## Streptomyces coelicolor SCO2668 (VWFA domain-containing protein)

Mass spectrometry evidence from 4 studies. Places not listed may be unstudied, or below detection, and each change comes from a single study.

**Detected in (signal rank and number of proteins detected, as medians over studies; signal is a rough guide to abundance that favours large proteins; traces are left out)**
* cultured cells  rank 820 of 1900 (4 studies, 640 to 1200)

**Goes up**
* 65 h vs 33 h after inoculation (after vs before phosphate depletion) — mycelium of Streptomyces coelicolor M1152 from batch fermentations — 1.8× (n=3)

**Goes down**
* strain 2H1I vs wild type — Streptomyces coelicolor colonies grown on SFM agar — 2.4× (n=3)
* strain 9H1A vs wild type — Streptomyces coelicolor colonies grown on SFM agar — 2.7× (n=3)